== Lariat debranching enzyme (dbr-1), Caenorhabditis elegans ==

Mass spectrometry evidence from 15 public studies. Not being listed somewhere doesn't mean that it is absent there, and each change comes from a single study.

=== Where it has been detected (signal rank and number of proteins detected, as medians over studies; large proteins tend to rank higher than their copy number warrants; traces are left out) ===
- embryo; no. 1200 of 1900 (1 study)
- whole animal; no. 2600 of 5500 (2 studies, 2600 to 2700)
- whole organism; no. 2500 of 4800 (4 studies, 1700 to 2700)
- whole body; no. 3200 of 5200 (5 studies, 2600 to 3500)
- young adult; no. 3200 of 5200 (2 studies, 3100 to 3200)
- L4 larva; no. 3800 of 6000 (1 study)

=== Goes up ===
- added Sip1 vs no added chaperone [insoluble fraction of lysate from non-synchronized hsp-17 deletion Caenorhabditis elegans heated at 37 °C]: 6.2× (n=4)